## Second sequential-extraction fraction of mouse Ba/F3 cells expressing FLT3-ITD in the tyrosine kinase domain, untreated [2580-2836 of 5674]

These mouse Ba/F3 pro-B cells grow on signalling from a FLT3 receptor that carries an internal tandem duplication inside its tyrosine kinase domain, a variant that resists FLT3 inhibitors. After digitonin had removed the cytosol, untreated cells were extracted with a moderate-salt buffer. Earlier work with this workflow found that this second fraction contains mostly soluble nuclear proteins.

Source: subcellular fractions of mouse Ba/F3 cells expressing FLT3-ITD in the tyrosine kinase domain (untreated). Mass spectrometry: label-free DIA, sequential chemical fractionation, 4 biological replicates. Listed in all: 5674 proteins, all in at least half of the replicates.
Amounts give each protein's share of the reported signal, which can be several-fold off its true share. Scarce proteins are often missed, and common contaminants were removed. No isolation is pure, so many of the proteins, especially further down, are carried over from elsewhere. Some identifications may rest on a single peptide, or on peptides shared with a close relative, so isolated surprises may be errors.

| gene name | name | abundance (ppm) | found in |
| --- | --- | --- | --- |
| Xpa | DNA repair protein complementing XP-A cells homolog | 39 | 4/4 |
| Psmb9 |  | 39 | 4/4 |
| Dtx3l | E3 ubiquitin-protein ligase DTX3L | 39 | 4/4 |
| Ralgapa2 | Ral GTPase-activating protein subunit alpha-2 | 39 | 4/4 |
| Pmpcb | Mitochondrial-processing peptidase subunit beta | 39 | 4/4 |
| Cpt2 | Carnitine O-palmitoyltransferase 2, mitochondrial | 39 | 4/4 |
| Camk2g | Calcium/calmodulin-dependent protein kinase type II subunit gamma | 39 | 4/4 |
| Strbp | Spermatid perinuclear RNA-binding protein | 38 | 4/4 |
| Ap3d1 | AP-3 complex subunit delta-1 | 38 | 4/4 |
| Noc4l | Nucleolar complex protein 4 homolog | 38 | 4/4 |
| Baz1a | Bromodomain adjacent to zinc finger domain protein 1A | 38 | 4/4 |
| Taf5 | Transcription initiation factor TFIID subunit 5 | 38 | 4/4 |
| Cd48 | CD48 antigen | 38 | 4/4 |
| Pak4 | Serine/threonine-protein kinase PAK 4 | 38 | 4/4 |
| Nudcd2 | NudC domain-containing protein 2 | 38 | 4/4 |
| Cwc25 | Pre-mRNA-splicing factor CWC25 homolog | 38 | 4/4 |
| Mitd1 | MIT domain-containing protein 1 | 38 | 4/4 |
| Rnpc3 | RNA-binding region-containing protein 3 | 38 | 4/4 |
| Cblb | E3 ubiquitin-protein ligase CBL-B | 38 | 4/4 |
| BC100530 |  | 38 | 4/4 |
| Ccnc | Cyclin-C | 38 | 4/4 |
| Ncoa6 | Nuclear receptor coactivator 6 | 38 | 4/4 |
| Phf20 | PHD finger protein 20 | 38 | 4/4 |
| Pcca | Propionyl-CoA carboxylase alpha chain, mitochondrial | 38 | 4/4 |
| Nr1h2 | Oxysterols receptor LXR-beta | 38 | 4/4 |
| Twf2 | Twinfilin-2 | 38 | 4/4 |
| Rad54l2 | Helicase ARIP4 | 38 | 4/4 |
| Ap3s1 | AP-3 complex subunit sigma-1 | 38 | 4/4 |
| Tln2 | Talin-2 | 38 | 4/4 |
| Usp1 | Ubiquitin carboxyl-terminal hydrolase 1 | 38 | 4/4 |
| Ammecr1l | AMMECR1-like protein | 38 | 4/4 |
| Atrip | ATR-interacting protein | 38 | 4/4 |
| Irf2bpl | Probable E3 ubiquitin-protein ligase IRF2BPL | 38 | 4/4 |
| Ddt | D-dopachrome decarboxylase | 38 | 4/4 |
| Erbin | Erbin | 38 | 4/4 |
| Unk | RING finger protein unkempt homolog | 38 | 4/4 |
| Atp2a3 | Sarcoplasmic/endoplasmic reticulum calcium ATPase 3 | 38 | 4/4 |
| Ankrd17 | Ankyrin repeat domain-containing protein 17 | 37 | 4/4 |
| Ltn1 | E3 ubiquitin-protein ligase listerin | 37 | 4/4 |
| Tmem165 | Putative divalent cation/proton antiporter TMEM165 | 37 | 4/4 |
| Tbc1d23 | TBC1 domain family member 23 | 37 | 4/4 |
| Syne3 | Nesprin-3 | 37 | 3/4 |
| Trmt6 | tRNA (adenine(58)-N(1))-methyltransferase non-catalytic subunit TRM6 | 37 | 4/4 |
| Chmp3 | Charged multivesicular body protein 3 | 37 | 4/4 |
| Polr2j | DNA-directed RNA polymerase II subunit RPB11 | 37 | 4/4 |
| Prkaca | cAMP-dependent protein kinase catalytic subunit alpha | 37 | 4/4 |
| Lin54 | Protein lin-54 homolog | 37 | 4/4 |
| Phf20l1 | PHD finger protein 20-like protein 1 | 37 | 4/4 |
| Phf2 | Lysine-specific demethylase PHF2 | 37 | 4/4 |
| Cpne3 | Copine-3 | 37 | 4/4 |
| Ythdc2 | 3'-5' RNA helicase YTHDC2 | 37 | 4/4 |
| Znf24 | Zinc finger protein 24 | 37 | 4/4 |
| Npc2 | NPC intracellular cholesterol transporter 2 | 37 | 4/4 |
| Zranb3 | DNA annealing helicase and endonuclease ZRANB3 | 37 | 4/4 |
| Atp6v1g1 | V-type proton ATPase subunit G 1 | 37 | 4/4 |
| Arl6ip4 | ADP-ribosylation factor-like protein 6-interacting protein 4 | 37 | 4/4 |
| Eps15 | Epidermal growth factor receptor substrate 15 | 37 | 4/4 |
| Prpf40b | Pre-mRNA-processing factor 40 homolog B | 37 | 4/4 |
| Rrs1 | Ribosome biogenesis regulatory protein homolog | 37 | 4/4 |
| Impdh1 | Inosine-5'-monophosphate dehydrogenase 1 | 37 | 4/4 |
| Pus1 | Pseudouridylate synthase 1 homolog | 37 | 4/4 |
| Shmt1 | Serine hydroxymethyltransferase, cytosolic | 37 | 4/4 |
| Ube2b | Ubiquitin-conjugating enzyme E2 B | 37 | 4/4 |
| Usp19 | Ubiquitin carboxyl-terminal hydrolase 19 | 37 | 4/4 |
| Gng2 | Guanine nucleotide-binding protein G(I)/G(S)/G(O) subunit gamma-2 | 37 | 3/4 |
| Nvl | Nuclear valosin-containing protein-like | 37 | 4/4 |
| 1700037H04Rik |  | 37 | 4/4 |
| Ppif | Peptidyl-prolyl cis-trans isomerase F, mitochondrial | 36 | 4/4 |
| Nfix | Nuclear factor 1 X-type | 36 | 4/4 |
| Ccdc9 | Coiled-coil domain-containing protein 9 | 36 | 4/4 |
| Ppp2r5a | Serine/threonine-protein phosphatase 2A 56 kDa regulatory subunit alpha isoform | 36 | 4/4 |
| Mthfd2 | Bifunctional methylenetetrahydrofolate dehydrogenase/cyclohydrolase, mitochondrial | 36 | 3/4 |
| Tax1bp1 | Tax1-binding protein 1 homolog | 36 | 4/4 |
| Fam32a | Protein FAM32A | 36 | 4/4 |
| Parp14 | Protein mono-ADP-ribosyltransferase PARP14 | 36 | 4/4 |
| Aplf | Aprataxin and PNK-like factor | 36 | 4/4 |
| Nhlrc2 | NHL repeat-containing protein 2 | 36 | 4/4 |
| Mlxip | MLX-interacting protein | 36 | 4/4 |
| Cdc26 | Anaphase-promoting complex subunit CDC26 | 36 | 4/4 |
| Tbcd | Tubulin-specific chaperone D | 36 | 4/4 |
| Ak6 | Adenylate kinase isoenzyme 6 | 36 | 4/4 |
| Gbf1 | Golgi-specific brefeldin A-resistance guanine nucleotide exchange factor 1 | 36 | 4/4 |
| Ctps1 | CTP synthase 1 | 36 | 4/4 |
| Zfc3h1 |  | 36 | 4/4 |
| Arhgap15 | Rho GTPase-activating protein 15 | 36 | 4/4 |
| Ap1g2 | AP-1 complex subunit gamma-like 2 | 36 | 4/4 |
| Sapcd2 | Suppressor APC domain-containing protein 2 | 36 | 4/4 |
| Gfm1 | Elongation factor G, mitochondrial | 36 | 4/4 |
| Adprh | ADP-ribosylhydrolase ARH1 | 36 | 4/4 |
| Epb41l3 | Band 4.1-like protein 3 | 36 | 4/4 |
| Pdcd4 | Programmed cell death protein 4 | 36 | 4/4 |
| Ctsd | Cathepsin D | 36 | 4/4 |
| Pdcd11 | Protein RRP5 homolog | 36 | 4/4 |
| Mrrf | Ribosome-recycling factor, mitochondrial | 36 | 3/4 |
| Rps6kb2 | Ribosomal protein S6 kinase beta-2 | 36 | 4/4 |
| Tdp2 | Tyrosyl-DNA phosphodiesterase 2 | 36 | 4/4 |
| Rpp25l | Ribonuclease P protein subunit p25-like protein | 36 | 4/4 |
| Usf1 | Upstream stimulatory factor 1 | 36 | 4/4 |
| Mcrip2 | MAPK regulated corepressor interacting protein 2 | 36 | 4/4 |
| Ube2t | Ubiquitin-conjugating enzyme E2 T | 36 | 4/4 |
| Hook3 | Protein Hook homolog 3 | 36 | 4/4 |
| Chid1 | Chitinase domain-containing protein 1 | 36 | 4/4 |
| Nek6 | Serine/threonine-protein kinase Nek6 | 36 | 4/4 |
| Mbtd1 | MBT domain-containing protein 1 | 36 | 4/4 |
| Fam76a | Protein FAM76A | 36 | 4/4 |
| Adam10 | Disintegrin and metalloproteinase domain-containing protein 10 | 36 | 4/4 |
| Urod | Uroporphyrinogen decarboxylase | 36 | 4/4 |
| Bin2 | Bridging integrator 2 | 36 | 4/4 |
| Tnpo2 | Transportin-2 | 35 | 4/4 |
| Ccnh | Cyclin-H | 35 | 4/4 |
| Prpsap2 | Phosphoribosyl pyrophosphate synthase-associated protein 2 | 35 | 4/4 |
| Pxk | PX domain-containing protein kinase-like protein | 35 | 4/4 |
| Unc45a | Protein unc-45 homolog A | 35 | 4/4 |
| Ndufv2 | NADH dehydrogenase [ubiquinone] flavoprotein 2, mitochondrial | 35 | 4/4 |
| Kat2a | Histone acetyltransferase KAT2A | 35 | 4/4 |
| Vps28 | Vacuolar protein sorting-associated protein 28 homolog | 35 | 4/4 |
| Wrap53 | Telomerase Cajal body protein 1 | 35 | 4/4 |
| Taf2 | Transcription initiation factor TFIID subunit 2 | 35 | 4/4 |
| Arhgap45 | Rho GTPase-activating protein 45 | 35 | 4/4 |
| Ppp4r3a | Serine/threonine-protein phosphatase 4 regulatory subunit 3A | 35 | 4/4 |
| Isg20l2 | Interferon-stimulated 20 kDa exonuclease-like 2 | 35 | 4/4 |
| Znf330 | Zinc finger protein 330 | 35 | 4/4 |
| Napsa | Napsin-A | 35 | 4/4 |
| Adsl | Adenylosuccinate lyase | 35 | 4/4 |
| Ino80e |  | 35 | 4/4 |
| Rnpep | Aminopeptidase B | 35 | 4/4 |
| Lrpprc | Leucine-rich PPR motif-containing protein, mitochondrial | 35 | 4/4 |
| Ing4 | Inhibitor of growth protein 4 | 35 | 4/4 |
| Mob4 | MOB-like protein phocein | 35 | 4/4 |
| Zcchc10 | Zinc finger CCHC domain-containing protein 10 | 35 | 4/4 |
| Top3b | DNA topoisomerase 3-beta-1 | 35 | 4/4 |
| Mrpl46 | Large ribosomal subunit protein mL46 | 35 | 3/4 |
| Ada | Adenosine deaminase | 35 | 4/4 |
| Ppp2r5e | Serine/threonine-protein phosphatase 2A 56 kDa regulatory subunit epsilon isoform | 35 | 4/4 |
| Dapp1 | Dual adapter for phosphotyrosine and 3-phosphotyrosine and 3-phosphoinositide | 35 | 4/4 |
| Stk19 |  | 35 | 4/4 |
| Cdk6 | Cyclin-dependent kinase 6 | 35 | 4/4 |
| Zpr1 | Zinc finger protein ZPR1 | 35 | 4/4 |
| Nol9 | Polynucleotide 5'-hydroxyl-kinase NOL9 | 35 | 4/4 |
| Npepps | Puromycin-sensitive aminopeptidase | 35 | 4/4 |
| Spg21 | Maspardin | 35 | 4/4 |
| Enah | Protein enabled homolog | 35 | 4/4 |
| Myo1g | Unconventional myosin-Ig | 35 | 4/4 |
| Abt1 | Activator of basal transcription 1 | 35 | 4/4 |
| Upf2 | Regulator of nonsense transcripts 2 | 35 | 4/4 |
| Aff1 | AF4/FMR2 family member 1 | 35 | 4/4 |
| Kpna4 | Importin subunit alpha-3 | 35 | 4/4 |
| Tubg1 | Tubulin gamma-1 chain | 35 | 4/4 |
| Rpn2 | Dolichyl-diphosphooligosaccharide--protein glycosyltransferase subunit 2 | 35 | 4/4 |
| Stau1 | Double-stranded RNA-binding protein Staufen homolog 1 | 35 | 4/4 |
| Plcg2 | 1-phosphatidylinositol 4,5-bisphosphate phosphodiesterase gamma-2 | 35 | 4/4 |
| Blvrb | Flavin reductase (NADPH) | 35 | 4/4 |
| Rasgrp2 | RAS guanyl-releasing protein 2 | 35 | 4/4 |
| Pus7 | Pseudouridylate synthase 7 homolog | 35 | 4/4 |
| Ddx56 | Probable ATP-dependent RNA helicase DDX56 | 35 | 4/4 |
| Isy1 | Pre-mRNA-splicing factor ISY1 homolog | 34 | 4/4 |
| Cetn3 | Centrin-3 | 34 | 4/4 |
| Rwdd2b | RWD domain-containing protein 2B | 34 | 4/4 |
| Sec23ip | SEC23-interacting protein | 34 | 4/4 |
| Txnrd1 | Thioredoxin reductase 1, cytoplasmic | 34 | 4/4 |
| Ttc33 | Tetratricopeptide repeat protein 33 | 34 | 4/4 |
| Krr1 | KRR1 small subunit processome component homolog | 34 | 4/4 |
| Commd1 | COMM domain-containing protein 1 | 34 | 4/4 |
| Cnpy3 | Protein canopy homolog 3 | 34 | 4/4 |
| Atg7 | Ubiquitin-like modifier-activating enzyme ATG7 | 34 | 4/4 |
| Wdr45b | WD repeat domain phosphoinositide-interacting protein 3 | 34 | 4/4 |
| Psmg3 | Proteasome assembly chaperone 3 | 34 | 4/4 |
| Sirt7 | NAD-dependent protein deacetylase sirtuin-7 | 34 | 4/4 |
| Sp110 | Sp110 nuclear body protein | 34 | 4/4 |
| Riok1 | Serine/threonine-protein kinase RIO1 | 34 | 4/4 |
| Ebna1bp2 | Probable rRNA-processing protein EBP2 | 34 | 4/4 |
| Itga2b | Integrin alpha-IIb | 34 | 4/4 |
| Ikzf1 | DNA-binding protein Ikaros | 34 | 4/4 |
| Eef1e1 | Eukaryotic translation elongation factor 1 epsilon-1 | 34 | 4/4 |
| Ppfia1 |  | 34 | 4/4 |
| Vps72 | Vacuolar protein sorting-associated protein 72 homolog | 34 | 4/4 |
| Fcho1 | F-BAR domain only protein 1 | 34 | 4/4 |
| Mtss1 | Protein MTSS 1 | 34 | 4/4 |
| Apbb1ip | Amyloid beta A4 precursor protein-binding family B member 1-interacting protein | 34 | 4/4 |
| Slc1a5 | Neutral amino acid transporter B(0) | 33 | 4/4 |
| Frmd8 | FERM domain-containing protein 8 | 33 | 4/4 |
| Trim56 | E3 ubiquitin-protein ligase TRIM56 | 33 | 4/4 |
| Nkap | NF-kappa-B-activating protein | 33 | 4/4 |
| Pno1 | RNA-binding protein PNO1 | 33 | 4/4 |
| Immp1l | Mitochondrial inner membrane protease subunit 1 | 33 | 2/4 |
| Abraxas2 | BRISC complex subunit Abraxas 2 | 33 | 3/4 |
| Prpsap1 | Phosphoribosyl pyrophosphate synthase-associated protein 1 | 33 | 4/4 |
| Chtf18 | Chromosome transmission fidelity protein 18 homolog | 33 | 4/4 |
| Sar1a | Small COPII coat GTPase SAR1A | 33 | 4/4 |
| Hmgn2 | Non-histone chromosomal protein HMG-17 | 33 | 4/4 |
| Inf2 | Inverted formin-2 | 33 | 4/4 |
| Rexo2 | Oligoribonuclease, mitochondrial | 33 | 4/4 |
| Bcl7a | B-cell CLL/lymphoma 7 protein family member A | 33 | 4/4 |
| Ccnl1 | Cyclin-L1 | 33 | 4/4 |
| Nup54 | Nuclear pore complex protein Nup54 | 33 | 4/4 |
| Epb41 | Protein 4.1 | 33 | 4/4 |
| Ankzf1 | tRNA endonuclease ANKZF1 | 33 | 4/4 |
| Gtf2h3 | General transcription factor IIH subunit 3 | 33 | 4/4 |
| Cwc22 | Pre-mRNA-splicing factor CWC22 homolog | 33 | 4/4 |
| Nans | N-acetylneuraminate-9-phosphate synthase | 33 | 4/4 |
| Anapc10 | Anaphase-promoting complex subunit 10 | 33 | 4/4 |
| Tbc1d15 | TBC1 domain family member 15 | 33 | 4/4 |
| Arsb | Arylsulfatase B | 33 | 4/4 |
| Igbp1 | Immunoglobulin-binding protein 1 | 33 | 4/4 |
| 5730455P16Rik |  | 33 | 4/4 |
| Rpp38 | Ribonuclease P protein subunit p38 | 33 | 4/4 |
| Riox1 | Ribosomal oxygenase 1 | 33 | 4/4 |
| Acadl | Long-chain specific acyl-CoA dehydrogenase, mitochondrial | 33 | 4/4 |
| Wdr92 |  | 33 | 4/4 |
| Baz2b | Bromodomain adjacent to zinc finger domain protein 2B | 33 | 4/4 |
| Rbm43 | RNA-binding protein 43 | 33 | 4/4 |
| Dus3l | tRNA-dihydrouridine(47) synthase [NAD(P)(+)]-like | 33 | 4/4 |
| Tiam1 | Rho guanine nucleotide exchange factor TIAM1 | 33 | 3/4 |
| Trappc5 | Trafficking protein particle complex subunit 5 | 33 | 4/4 |
| Scamp3 | Secretory carrier-associated membrane protein 3 | 33 | 4/4 |
| Tlk1 | Serine/threonine-protein kinase tousled-like 1 | 33 | 4/4 |
| Ahsa2 | Activator of 90 kDa heat shock protein ATPase homolog 2 | 33 | 4/4 |
| Esyt1 | Extended synaptotagmin-1 | 33 | 4/4 |
| Kat5 | Histone acetyltransferase KAT5 | 33 | 4/4 |
| Rrp1b | Ribosomal RNA processing protein 1 homolog B | 32 | 4/4 |
| Atl3 | Atlastin-3 | 32 | 4/4 |
| Enkd1 | Enkurin domain-containing protein 1 | 32 | 4/4 |
| Ptpre | Receptor-type tyrosine-protein phosphatase epsilon | 32 | 4/4 |
| Pms1 |  | 32 | 4/4 |
| Asrgl1 | Isoaspartyl peptidase/L-asparaginase | 32 | 4/4 |
| Exoc6 | Exocyst complex component 6 | 32 | 4/4 |
| Pck2 | Phosphoenolpyruvate carboxykinase [GTP], mitochondrial | 32 | 4/4 |
| Impa2 | Inositol monophosphatase 2 | 32 | 4/4 |
| Tor1aip1 | Torsin-1A-interacting protein 1 | 32 | 4/4 |
| Zyx | Zyxin | 32 | 4/4 |
| Ccs | Copper chaperone for superoxide dismutase | 32 | 4/4 |
| Arfip2 | Arfaptin-2 | 32 | 4/4 |
| Acadm | Medium-chain specific acyl-CoA dehydrogenase, mitochondrial | 32 | 4/4 |
| Trappc11 | Trafficking protein particle complex subunit 11 | 32 | 4/4 |
| Dpcd | Protein DPCD | 32 | 4/4 |
| Pitpna | Phosphatidylinositol transfer protein alpha isoform | 32 | 4/4 |
| Ist1 | IST1 homolog | 32 | 4/4 |
| Nol11 | Nucleolar protein 11 | 32 | 4/4 |
| Ogdh | 2-oxoglutarate dehydrogenase complex component E1 | 32 | 4/4 |
| Arfgap1 | ADP-ribosylation factor GTPase-activating protein 1 | 32 | 4/4 |
| Rnf169 | E3 ubiquitin-protein ligase RNF169 | 32 | 4/4 |
| Zmym5 | Zinc finger MYM-type protein 5 | 32 | 4/4 |
| Npat | Protein NPAT | 32 | 4/4 |
| Prg2 | Bone marrow proteoglycan | 32 | 3/4 |
| Fam78b | Protein FAM78B | 32 | 4/4 |
| Caap1 | Caspase activity and apoptosis inhibitor 1 | 32 | 4/4 |
| Vrk2 | Serine/threonine-protein kinase VRK2 | 32 | 3/4 |
| RtcA | RNA 3'-terminal phosphate cyclase | 32 | 4/4 |
| Mavs | Mitochondrial antiviral-signaling protein | 32 | 3/4 |
| Trip13 | Pachytene checkpoint protein 2 homolog | 32 | 4/4 |
| Chd2 | Chromodomain-helicase-DNA-binding protein 2 | 32 | 4/4 |
| Cbl | E3 ubiquitin-protein ligase CBL | 32 | 4/4 |
| Dcxr | L-xylulose reductase | 32 | 4/4 |
| Podxl | Podocalyxin | 32 | 4/4 |
| Grn | Progranulin | 32 | 4/4 |
| Gata2 | Endothelial transcription factor GATA-2 | 32 | 4/4 |
| Cactin | Splicing factor Cactin | 32 | 4/4 |